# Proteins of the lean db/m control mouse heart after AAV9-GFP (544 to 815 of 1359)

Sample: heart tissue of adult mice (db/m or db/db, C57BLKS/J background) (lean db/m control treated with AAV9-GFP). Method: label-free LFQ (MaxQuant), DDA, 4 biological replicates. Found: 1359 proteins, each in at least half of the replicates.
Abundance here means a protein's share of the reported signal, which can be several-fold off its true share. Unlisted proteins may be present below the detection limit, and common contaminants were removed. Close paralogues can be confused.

rank	symbol	description	share (ppm)	seen in
544	Gpx1	Glutathione peroxidase 1	180	4/4
545	Cct2	T-complex protein 1 subunit beta	180	4/4
546	Prkar1a	cAMP-dependent protein kinase type I-alpha regulatory subunit	180	4/4
547	Txnl1	Thioredoxin-like protein 1	180	4/4
548	Des	Desmin	180	4/4
549	St13	Hsc70-interacting protein	180	3/4
550	Pc	Pyruvate carboxylase, mitochondrial	180	4/4
551	Suclg2	Succinate--CoA ligase [GDP-forming] subunit beta, mitochondrial	180	4/4
552	Cast	Calpastatin	180	4/4
553	Pa2g4	Proliferation-associated protein 2G4	180	4/4
554	Glul	Glutamine synthetase	180	4/4
555	Hnrnpl	Heterogeneous nuclear ribonucleoprotein L	170	4/4
556	Ethe1	Persulfide dioxygenase ETHE1, mitochondrial	170	4/4
557	Obscn	Obscurin	170	4/4
558	Cds2	Phosphatidate cytidylyltransferase 2	170	4/4
559	Map4	Microtubule-associated protein 4	170	4/4
560	Tomm70	Mitochondrial import receptor subunit TOM70	170	3/4
561	Echdc2	Enoyl-CoA hydratase domain-containing protein 2, mitochondrial	170	4/4
562	Atic	Bifunctional purine biosynthesis protein ATIC	170	4/4
563	Ociad1	OCIA domain-containing protein 1	170	4/4
564	Rplp1	Large ribosomal subunit protein P1	170	4/4
565	Dpysl3	Dihydropyrimidinase-related protein 3	170	4/4
566	Glrx5	Glutaredoxin-related protein 5, mitochondrial	170	4/4
567	Idh1	Isocitrate dehydrogenase [NADP] cytoplasmic	170	4/4
568	Ube2l3	Ubiquitin-conjugating enzyme E2 L3	170	4/4
569	Txndc17	Thioredoxin domain-containing protein 17	170	4/4
570	Me3	NADP-dependent malic enzyme, mitochondrial	170	4/4
571	Apoa4	Apolipoprotein A-IV	170	4/4
572	Skp1	S-phase kinase-associated protein 1	170	4/4
573	Plin3	Perilipin-3	170	4/4
574	Pnp	Purine nucleoside phosphorylase	170	4/4
575	Akr7a2	Aflatoxin B1 aldehyde reductase member 2	170	4/4
576	Psma6	Proteasome subunit alpha type-6	170	3/4
577	Psmb4	Proteasome subunit beta type-4	170	4/4
578	Fahd2a	Oxaloacetate tautomerase Fahd2a, mitochondrial	170	4/4
579	Plpbp	Pyridoxal phosphate homeostasis protein	170	4/4
580	Dync1h1	Cytoplasmic dynein 1 heavy chain 1	170	4/4
581	Rac1/Rac2	Ras-related C3 botulinum toxin substrate 1	170	4/4
582	Grhpr	Glyoxylate reductase/hydroxypyruvate reductase	160	4/4
583	Iigp1	Interferon-inducible GTPase 1	160	4/4
584	Pura	Transcriptional activator protein Pur-alpha	160	4/4
585	Lamb1	Laminin subunit beta-1	160	4/4
586	Lama2	Laminin subunit alpha-2	160	4/4
587	Lypla1	Acyl-protein thioesterase 1	160	4/4
588	Cmbl	Carboxymethylenebutenolidase homolog	160	4/4
589	Apoh	Beta-2-glycoprotein 1	160	4/4
590	Jph2	Junctophilin-2	160	4/4
591	Psma7/Psma8	Proteasome subunit alpha type-7	160	4/4
592	Gfm1	Elongation factor G, mitochondrial	160	4/4
593	Psma2	Proteasome subunit alpha type-2	160	4/4
594	Septin2	Septin-2	160	4/4
595	Pf4	Platelet factor 4	160	3/4
596	Bcam	Basal cell adhesion molecule	160	4/4
597	Rpl7	Large ribosomal subunit protein uL30	160	4/4
598	Rab2a/Rab2b	Ras-related protein Rab-2A	160	3/4
599	Sgcb	Beta-sarcoglycan	160	4/4
600	Pafah1b1	Platelet-activating factor acetylhydrolase IB subunit beta	160	4/4
601	Tgm2	Protein-glutamine gamma-glutamyltransferase 2	150	4/4
602	Ly6c1/Ly6c2	Lymphocyte antigen 6C1	150	3/4
603	Ube2v1/Ube2v2	Ubiquitin-conjugating enzyme E2 variant 1	150	4/4
604	Pmpcb	Mitochondrial-processing peptidase subunit beta	150	4/4
605	Fkbp4	Peptidyl-prolyl cis-trans isomerase FKBP4	150	4/4
606	Qdpr	Dihydropteridine reductase	150	4/4
607	Cnn1	Calponin-1	150	3/4
608	Anp32a	Acidic leucine-rich nuclear phosphoprotein 32 family member A	150	4/4
609	Psme2	Proteasome activator complex subunit 2	150	4/4
610	Coq10a	Coenzyme Q-binding protein COQ10 homolog B, mitochondrial	150	4/4
611	Mcee	Methylmalonyl-CoA epimerase, mitochondrial	150	4/4
612	Cdh2	Cadherin-2	150	4/4
613	Prkaca	cAMP-dependent protein kinase catalytic subunit alpha	150	4/4
614	Ndufb2	NADH dehydrogenase [ubiquinone] 1 beta subcomplex subunit 2, mitochondrial	150	4/4
615	Rpl15	Large ribosomal subunit protein eL15	150	4/4
616	Cd47	Leukocyte surface antigen CD47	150	4/4
617	Timm8a1	Mitochondrial import inner membrane translocase subunit Tim8 A	150	4/4
618	Acta1	Actin, alpha skeletal muscle	150	4/4
619	Hrg	Histidine-rich glycoprotein	150	4/4
620	Nsfl1c	NSFL1 cofactor p47	150	4/4
621	Hnrnpab	Heterogeneous nuclear ribonucleoprotein A/B	150	4/4
622	Fblim1	Filamin-binding LIM protein 1	150	4/4
623	Fermt3	Fermitin family homolog 3	150	4/4
624	Rpl6	Large ribosomal subunit protein eL6	150	4/4
625	Mrrf	Ribosome-recycling factor, mitochondrial	150	4/4
626	Gdi1	Rab GDP dissociation inhibitor alpha	150	4/4
627	Apip	Methylthioribulose-1-phosphate dehydratase	150	4/4
628	Pgd	6-phosphogluconate dehydrogenase, decarboxylating	150	4/4
629	Tpm2	Tropomyosin beta chain	150	4/4
630	Vps35	Vacuolar protein sorting-associated protein 35	150	4/4
631	Fth1	Ferritin heavy chain	150	4/4
632	Sqor	Sulfide:quinone oxidoreductase, mitochondrial	150	4/4
633	Slmap	Sarcolemmal membrane-associated protein	150	4/4
634	Psma4	Proteasome subunit alpha type-4	150	4/4
635	Rps14	Small ribosomal subunit protein uS11	150	4/4
636	Psma1	Proteasome subunit alpha type-1	150	4/4
637	Capns1	Calpain small subunit 1	150	4/4
638	Q8VE95	UPF0598 protein C8orf82 homolog	140	4/4
639	Rps17	Small ribosomal subunit protein eS17	140	4/4
640	Ilk	Scaffold protein ILK	140	4/4
641	Rpl8	Large ribosomal subunit protein uL2	140	4/4
642	Slc8a1	Sodium/calcium exchanger 1	140	4/4
643	Rpl22	Large ribosomal subunit protein eL22	140	4/4
644	Cbr1	Carbonyl reductase [NADPH] 1	140	4/4
645	Mapre2	Microtubule-associated protein RP/EB family member 2	140	4/4
646	Myl6	Myosin light polypeptide 6	140	4/4
647	Ppib	Peptidyl-prolyl cis-trans isomerase B	140	3/4
648	Rab1b	Ras-related protein Rab-1B	140	3/4
649	Camk2d	Calcium/calmodulin-dependent protein kinase type II subunit delta	140	4/4
650	Chchd4	Mitochondrial intermembrane space import and assembly protein 40	140	4/4
651	Art3	Ecto-ADP-ribosyltransferase 3	140	4/4
652	Pdia6	Protein disulfide-isomerase A6	140	4/4
653	Tcp1	T-complex protein 1 subunit alpha	140	4/4
654	Dnm1l	Dynamin-1-like protein	140	4/4
655	Taco1	Translational activator of cytochrome c oxidase 1	140	4/4
656	Npepps	Puromycin-sensitive aminopeptidase	140	4/4
657	Actn1	Alpha-actinin-1	140	4/4
658	Cald1	Caldesmon 1	140	4/4
659	Ssbp1	Single-stranded DNA-binding protein, mitochondrial	140	4/4
660	Psmc2	26S proteasome regulatory subunit 7	140	4/4
661	Kyat3	Kynurenine--oxoglutarate transaminase 3	140	4/4
662	Rpl13	Large ribosomal subunit protein eL13	140	4/4
663	Nap1l4	Nucleosome assembly protein 1-like 4	140	4/4
664	Rpl5	Large ribosomal subunit protein uL18	140	4/4
665	Gcdh	Glutaryl-CoA dehydrogenase, mitochondrial	130	4/4
666	Grpel1	GrpE protein homolog 1, mitochondrial	130	4/4
667	Dusp3	Dual specificity protein phosphatase 3	130	4/4
668	Prkar2a	cAMP-dependent protein kinase type II-alpha regulatory subunit	130	4/4
669	Eif1/Eif1b	Eukaryotic translation initiation factor 1	130	4/4
670	Ahnak2		130	4/4
671	Eif4a2	Eukaryotic initiation factor 4A-II	130	4/4
672	Rpl7a	Large ribosomal subunit protein eL8	130	4/4
673	Tns1	Tensin-1	130	4/4
674	Apoe	Apolipoprotein E	130	4/4
675	Eprs1	Bifunctional glutamate/proline--tRNA ligase	130	4/4
676	Timm44	Mitochondrial import inner membrane translocase subunit TIM44	130	4/4
677	Asrgl1	Isoaspartyl peptidase/L-asparaginase	130	4/4
678	Otub1	Ubiquitin thioesterase OTUB1	130	4/4
679	Hmgcl	Hydroxymethylglutaryl-CoA lyase, mitochondrial	130	4/4
680	Opa3	Optic atrophy 3 protein homolog	130	4/4
681	Itgb3	Integrin beta-3	130	4/4
682	Actr2	Actin-related protein 2	130	4/4
683	H2-D1	H-2 class I histocompatibility antigen, D-D alpha chain	130	4/4
684	Acad12	Acyl-Coenzyme A dehydrogenase family, member 12	130	4/4
685	Echdc3	Enoyl-CoA hydratase domain-containing protein 3, mitochondrial	130	4/4
686	Nt5c3a	Cytosolic 5'-nucleotidase 3A	130	4/4
687	Myoz2	Myozenin-2	130	4/4
688	Rnh1	Ribonuclease inhibitor	130	4/4
689	Amacr	Alpha-methylacyl-CoA racemase	130	4/4
690	Septin7	Septin-7	130	4/4
691	Lap3	Cytosol aminopeptidase	130	4/4
692	Col6a2	Collagen alpha-2(VI) chain	130	4/4
693	Ddah2	Putative hydrolase DDAH2	120	4/4
694	Ptgr3	Prostaglandin reductase-3	120	4/4
695	Ctnna1	Catenin alpha-1	120	4/4
696	Nfu1	NFU1 iron-sulfur cluster scaffold homolog, mitochondrial	120	4/4
697	Pacsin2	Protein kinase C and casein kinase substrate in neurons protein 2	120	4/4
698	Vps26a	Vacuolar protein sorting-associated protein 26A	120	4/4
699	Cfh	Complement factor H	120	4/4
700	Sgca	Alpha-sarcoglycan	120	4/4
701	Taldo1	Transaldolase	120	3/4
702	Aldh1b1	Aldehyde dehydrogenase X, mitochondrial	120	4/4
703	Arpc1b	Actin-related protein 2/3 complex subunit 1B	120	4/4
704	Dcn	Decorin	120	4/4
705	Itga7	Integrin alpha-7	120	4/4
706	Ptpn11	Tyrosine-protein phosphatase non-receptor type 11	120	4/4
707	Sfpq	Splicing factor, proline- and glutamine-rich	120	4/4
708	Pgls	6-phosphogluconolactonase	120	4/4
709	Btf3	Transcription factor BTF3	120	4/4
710	Zyx	Zyxin	120	4/4
711	Sirt5	NAD-dependent protein deacylase sirtuin-5, mitochondrial	120	4/4
712	Arpc2	Actin-related protein 2/3 complex subunit 2	120	4/4
713	Anxa4	Annexin A4	120	4/4
714	Arhgdib	Rho GDP-dissociation inhibitor 2	120	4/4
715	Abhd11	sn-1-specific diacylglycerol lipase ABHD11	120	4/4
716	Flnc	Filamin-C	120	4/4
717	Crk	Adapter molecule crk	120	4/4
718	C4b/C4a	Complement C4-B	120	4/4
719	Smpx	Small muscular protein	120	4/4
720	Txlnb	Beta-taxilin	120	4/4
721	Pfkl	ATP-dependent 6-phosphofructokinase, liver type	120	4/4
722	Rpn1	Dolichyl-diphosphooligosaccharide--protein glycosyltransferase subunit 1	120	4/4
723	Dag1	Dystroglycan 1	120	4/4
724	Hccs	Holocytochrome c-type synthase	120	4/4
725	Clpp	ATP-dependent Clp protease proteolytic subunit, mitochondrial	120	4/4
726	Actr3	Actin-related protein 3	120	4/4
727	Rpl27	Large ribosomal subunit protein eL27	120	4/4
728	Aldh1a1/Aldh1a7	Aldehyde dehydrogenase 1A1	120	4/4
729	Tuba8	Tubulin alpha-8 chain	120	4/4
730	Nol3	Nucleolar protein 3	110	4/4
731	Fundc2	FUN14 domain-containing protein 2	110	4/4
732	Cndp2	Cytosolic non-specific dipeptidase	110	4/4
733	Tmem65	Transmembrane protein 65	110	4/4
734	Sorbs2	Sorbin and SH3 domain-containing protein 2	110	4/4
735	Sar1a	Small COPII coat GTPase SAR1A	110	4/4
736	Tubb1	Tubulin beta-1 chain	110	4/4
737	Parvb	Beta-parvin	110	4/4
738	Usp5	Ubiquitin carboxyl-terminal hydrolase 5	110	4/4
739	Pabpc4	Polyadenylate-binding protein	110	4/4
740	Pcbp2	Poly(rC)-binding protein 2	110	4/4
741	Sh3bgrl	Adapter Sh3bgrl	110	4/4
742	Clu	Clusterin	110	4/4
743	Chchd10	CHCH domain-containing protein	110	4/4
744	Bag3	BAG family molecular chaperone regulator 3	110	4/4
745	Sgcg	Gamma-sarcoglycan	110	4/4
746	Uchl1	Ubiquitin carboxyl-terminal hydrolase isozyme L1	110	4/4
747	Eif2s2	Eukaryotic translation initiation factor 2 subunit 2	110	4/4
748	Phpt1	14 kDa phosphohistidine phosphatase	110	4/4
749	Mapre1	Microtubule-associated protein RP/EB family member 1	110	3/4
750	Pdlim1	PDZ and LIM domain protein 1	110	4/4
751	Timm50	Mitochondrial import inner membrane translocase subunit TIM50	110	3/4
752	Gstm5	Glutathione S-transferase Mu 5	110	4/4
753	Eloc	Elongin-C	110	4/4
754	H1-5	Histone H1.5	110	4/4
755	Gstm7	Glutathione S-transferase Mu 7	110	4/4
756	Set	Protein SET	110	4/4
757	Lta4h	Leukotriene A-4 hydrolase	110	4/4
758	Vamp3	Vesicle-associated membrane protein 3	110	4/4
759	Hspb7	Heat shock protein beta-7	110	4/4
760	Igtp	Immunity-related GTPase family M protein 3	110	4/4
761	Aoc3	Amine oxidase [copper-containing] 3	110	4/4
762	Oxsm	3-oxoacyl-[acyl-carrier-protein] synthase, mitochondrial	110	4/4
763	Eif4h	Eukaryotic translation initiation factor 4H	110	4/4
764	Txn2	Thioredoxin, mitochondrial	110	3/4
765	Ighg2b	Immunoglobulin heavy constant gamma 2B	110	3/4
766	Mpst	3-mercaptopyruvate sulfurtransferase	110	4/4
767	B2m	Beta-2-microglobulin	110	4/4
768	Clip1	CAP-Gly domain-containing linker protein 1	110	4/4
769	Gnb1	Guanine nucleotide-binding protein G(I)/G(S)/G(T) subunit beta-1	110	4/4
770	Gys1	Glycogen [starch] synthase, muscle	110	4/4
771	Ppp2r2a/Ppp2r2b	Serine/threonine-protein phosphatase 2A 55 kDa regulatory subunit B alpha isoform	110	4/4
772	Rps5	Small ribosomal subunit protein uS7	110	4/4
773	Mecr	Enoyl-[acyl-carrier-protein] reductase, mitochondrial	100	4/4
774	Hnrnph1	Heterogeneous nuclear ribonucleoprotein H	100	4/4
775	Cct7	T-complex protein 1 subunit eta	100	4/4
776	Rplp2	Large ribosomal subunit protein P2	100	4/4
777	Dglucy	D-glutamate cyclase, mitochondrial	100	4/4
778	Ddx39b	Spliceosome RNA helicase Ddx39b	100	3/4
779	Usp14	Ubiquitin carboxyl-terminal hydrolase 14	100	4/4
780	Cct5	T-complex protein 1 subunit epsilon	100	4/4
781	Bri3bp	BRI3-binding protein	100	4/4
782	Csrp2	Cysteine and glycine-rich protein 2	100	3/4
783	Ppp1r14c	Protein phosphatase 1 regulatory subunit 14C	100	4/4
784	Dnaja3	DnaJ homolog subfamily A member 3, mitochondrial	100	4/4
785	Naxd	ATP-dependent (S)-NAD(P)H-hydrate dehydratase	100	4/4
786	Kyat1	Kynurenine--oxoglutarate transaminase 1	100	4/4
787	Tmpo	Lamina-associated polypeptide 2, isoforms beta/delta/epsilon/gamma	100	4/4
788	Pacsin3	Protein kinase C and casein kinase II substrate protein 3	100	4/4
789	Akr1a1	Aldo-keto reductase family 1 member A1	100	3/4
790	Capn2	Calpain-2 catalytic subunit	100	4/4
791	Rpl4	Large ribosomal subunit protein uL4	100	4/4
792	Eif2s1	Eukaryotic translation initiation factor 2 subunit 1	100	4/4
793	Ndufaf3	NADH dehydrogenase [ubiquinone] 1 alpha subcomplex assembly factor 3	100	4/4
794	Gpd1l	Glycerol-3-phosphate dehydrogenase 1-like protein	100	4/4
795	Glrx	Glutaredoxin-1	100	4/4
796	Gart	Trifunctional purine biosynthetic protein adenosine-3	100	4/4
797	Plek	Pleckstrin	100	4/4
798	Ddost	Dolichyl-diphosphooligosaccharide--protein glycosyltransferase 48 kDa subunit	100	4/4
799	Glrx3	Glutaredoxin-3	100	4/4
800	Col6a3	Collagen, type VI, alpha 3	99	4/4
801	Dmd	Dystrophin	99	4/4
802	Rps12	Small ribosomal subunit protein eS12	99	4/4
803	Ncl	Nucleolin	99	4/4
804	Rps19	Small ribosomal subunit protein eS19	99	3/4
805	Nexn	Nexilin	99	4/4
806	Nqo2	Ribosyldihydronicotinamide dehydrogenase [quinone]	99	4/4
807	Npm1	Nucleophosmin	99	4/4
808	Dctn2	Dynactin subunit 2	98	4/4
809	Anxa11	Annexin A11	98	4/4
810	Rsu1	Ras suppressor protein 1	97	4/4
811	Gsr	Glutathione reductase, mitochondrial	97	4/4
812	Acox1	Peroxisomal acyl-coenzyme A oxidase 1	97	4/4
813	Rpl9	Large ribosomal subunit protein uL6	97	4/4
814	Lmnb1	Lamin-B1	97	4/4
815	Cct8	T-complex protein 1 subunit theta	97	4/4